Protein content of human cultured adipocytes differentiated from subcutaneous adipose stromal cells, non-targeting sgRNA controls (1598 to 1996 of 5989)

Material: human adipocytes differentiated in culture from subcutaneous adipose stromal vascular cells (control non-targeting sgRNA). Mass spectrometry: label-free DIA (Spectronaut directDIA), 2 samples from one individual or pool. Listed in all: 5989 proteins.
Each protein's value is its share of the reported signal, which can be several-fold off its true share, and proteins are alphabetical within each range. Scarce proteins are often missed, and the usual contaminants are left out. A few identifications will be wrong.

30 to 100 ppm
• AARSD1
• AASDHPPT
• ABCF1
• ABI1
• ACE
• ACOX1
• ACTR1A
• ADAM10
• ADAM9
• ADAMTS2
• ADD1
• ADRM1
• AGPAT2
• AIP
• AKR1B10
• ALDH1L1
• ALDH4A1
• ALG1
• ALYREF
• ANXA7
• AP2A1
• AP3S1
• ARFGAP1
• ARL3
• ARL6
• ARPC1A
• ARPP19
• ARSB
• ASCC1
• ATG7
• ATP6V1C1
• AUH
• BAG2
• BCCIP
• BCS1L
• BRIX1
• BZW1
• CALM1/CALM2/CALM3
• CAMLG
• CAPN1
• CAPRIN1
• CARD19
• CASP6
• CAST
• CBR4
• CCDC124
• CCDC22
• CCDC51
• CD34
• CD9
• CDC37
• CDC42BPB
• CERCAM
• CES2
• CHP1
• CIAO2B
• CLNS1A
• CLTCL1
• CNDP2
• CNOT10
• CNTNAP1
• COMMD9
• COPS2
• CORO1C
• CPD
• CPSF6
• CRABP2
• CSDE1
• CSK
• CSTF1
• CTBP2
• CTNNB1
• CUL4B
• CUL7
• CYBC1
• CYGB
• DARS2
• DBNL
• DCPS
• DCTD
• DCTN6
• DDB1
• DENR
• DHTKD1
• DHX16
• DIABLO
• DLG1
• DNAJB1
• DNAJB11
• DNAJC19
• DNAJC7
• DNPH1
• DOCK7
• DOLPP1
• DPM3
• DPYSL3
• DYNC1H1
• DYNLL1
• EDC4
• EFHD2
• EIF1AY/EIF1AX
• EIF3D
• EIF3K
• EIF4A3
• EIF4EBP1
• ELP2
• EML3
• ENAH
• ENO2
• EPDR1
• EPS8
• ERLEC1
• ERO1A
• EWSR1
• EXOC2
• EXOC6B
• EXOC7
• FAM114A1
• FDFT1
• FHOD1
• FKBP4
• FUBP1
• FUBP3
• FYN
• GAPVD1
• GCLM
• GDE1
• GET4
• GGCT
• GLOD4
• GMDS
• GOLIM4
• GOSR1
• GOT2
• GPAA1
• GPC6
• GPX1
• GRK2
• HACD2
• HARS1
• HEBP2
• HGSNAT
• HIKESHI
• HINT3
• HMGCL
• HNRNPH2
• HRAS
• HSPB8
• HUWE1
• HYCC1
• IDE
• IFIT5
• IGF2BP2
• IKBKB
• IMMT
• INF2
• INPP5K
• IRF3
• ISLR
• ITGB2
• ITGB5
• ITSN1
• JCAD
• KHDRBS1
• KIF21A
• KIF2A
• LAMA2
• LAMA4
• LGMN
• LHPP
• LIN7C
• LRRC59
• LRRFIP2
• LUC7L
• MACROD1
• MAN2B1
• MAP1S
• MAP2K2
• MAPK14
• MBLAC2
• MBNL1
• MCAM
• MCCC2
• MCRIP1
• MECR
• MESD
• MMAA
• MMGT1
• MMS19
• MOXD1
• MPC1
• MPZL1
• MRPL15
• MRPL37
• MRPL39
• MRPL46
• MRPS2
• MSRA
• MSRB2
• MT-CYB
• MTCH1
• MYO6
• MYOF
• NAA10
• NAE1
• NAXD
• NCBP1
• NDUFA10
• NDUFAF2
• NDUFAF4
• NDUFB8
• NDUFS1
• NDUFV3
• NEDD8-MDP1
• NFKB2
• NFU1
• NIBAN1
• NIBAN2
• NID1
• NMT1
• NMT2
• NOC2L
• NPEPL1
• NT5C2
• NUDT2
• NUDT4B/NUDT4
• NUP62
• OCIAD1
• ODR4
• OGFR
• PAK2
• PAPSS1
• PARP1
• PARP4
• PDAP1
• PDCD10
• PDE12
• PFN2
• PGAM5
• PICALM
• PIP4P2
• PITHD1
• PITPNB
• PLOD2
• PLXNB2
• PMM2
• PMPCA
• PNPT1
• PODN
• PPIC
• PPP1CC
• PPP1R12A
• PPP1R18
• PPP1R2
• PPP2R5D
• PPP3R1
• PPP5C
• PPP6C
• PPT1
• PRMT5
• PRRC1
• PSMB1
• PSMB8
• PSMC2
• PSMD4
• PSMD6
• PTCD3
• PTGDS
• PTK7
• PTPN11
• PURA
• PXDN
• PXK
• PYCR2
• QNG1
• RAB34
• RABIF
• RAE1
• RANGAP1
• RAVER1
• RBBP7
• RBFOX2
• RCC1
• RCN2
• RDH14
• RFK
• RIMOC1
• RMND1
• ROCK1
• RP2
• RPF2
• RPL23
• RPL27
• RPS26
• RTCA
• RUSF1
• RXRA
• SAE1
• SART3
• SCAMP1
• SCAMP4
• SCFD1
• SCUBE3
• SEC63
• SEH1L
• SERPING1
• SF3A3
• SH3GLB1
• SHC1
• SHMT1
• SIAE
• SIL1
• SIPA1
• SKIC2
• SKIC8
• SLC12A4
• SLC25A20
• SLC25A6
• SLC27A4
• SLC9A1
• SLFN5
• SLTM
• SMARCA1
• SMIM11
• SMPD1
• SNAP23
• SNRNP40
• SNRNP70
• SNX21
• SNX27
• SNX5
• SNX6
• SORT1
• SPR
• SPTLC1
• SRP54
• SRP72
• SRSF9
• SSRP1
• STAU1
• STRN3
• STRN4
• STT3A
• STX4
• SUPT4H1
• SYNM
• TANK
• TAOK1
• TAP1
• TBC1D4
• TBC1D9B
• TBCB
• TGFBI
• THYN1
• TIAL1
• TIMM10
• TKFC
• TLN1
• TMEM109
• TMEM256
• TMPO
• TMX1
• TNKS1BP1
• TNPO1
• TNPO3
• TP53I11
• TPP2
• TRIM47
• TRMT112
• TRNT1
• TSNAX
• TWF1
• TXN2
• TXNRD2
• U2AF1
• UBA5
• UBE2Z
• UBE3C
• UBXN6
• UQCC1
• UROD
• USP9X
• VAMP7
• VAPB
• VMA12
• VPS18
• VPS26B
• VPS33A
• VPS45
• VTA1
• WBP2
• WDR82
• WNK1
• XRN2
• YES1
• ZC3H15
• ZC3HAV1
• ZNF330
• ZYX